Uncharacterized protein (At1g14210) in Arabidopsis thaliana

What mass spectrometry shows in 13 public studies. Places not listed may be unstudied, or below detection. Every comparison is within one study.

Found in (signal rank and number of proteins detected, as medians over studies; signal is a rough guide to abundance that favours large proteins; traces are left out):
seed [#2200 of 7800 (1 study)]
whole plant [#1800 of 4600 (3 studies, 1300 to 1800)]
seedling [#2300 of 6100 (5 studies, 990 to 3200)]
root [#2700 of 7600 (3 studies, 800 to 4900)]

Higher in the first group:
carbon starvation vs control with carbon, in Arabidopsis thaliana Col-0 plants: 2.3-fold (n=4)
nitrogen starvation vs control with nitrogen, in Arabidopsis thaliana Col-0 plants: 1.8-fold (n=4)
carbon starvation vs control with carbon, in atg5 knockout, in Arabidopsis thaliana plants: 1.6-fold (n=4)
carbon starvation vs control with carbon, in atg7 knockout, in Arabidopsis thaliana plants: 1.6-fold (n=4)

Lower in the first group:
Cvi-0 vs Col-0, imbibed seeds, monosomal fraction, in seeds of Arabidopsis thaliana accession Cvi-0 vs seeds of Arabidopsis thaliana accession Col-0: 2.1-fold (n=3)